Salmo salar cp (Ceruloplasmin)

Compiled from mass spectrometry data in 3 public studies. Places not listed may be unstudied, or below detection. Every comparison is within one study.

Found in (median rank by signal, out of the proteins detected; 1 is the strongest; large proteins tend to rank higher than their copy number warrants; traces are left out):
blood serum: no. 19 of 440 (1 study)
blood plasma: no. 30 of 370 (1 study)
medulla oblongata: no. 620 of 9100 (1 study)
optic tectum: no. 880 of 9400 (1 study)
pituitary gland: no. 910 of 9400 (1 study)
telencephalon: no. 1100 of 9700 (1 study)
cerebellum: no. 1200 of 9300 (1 study)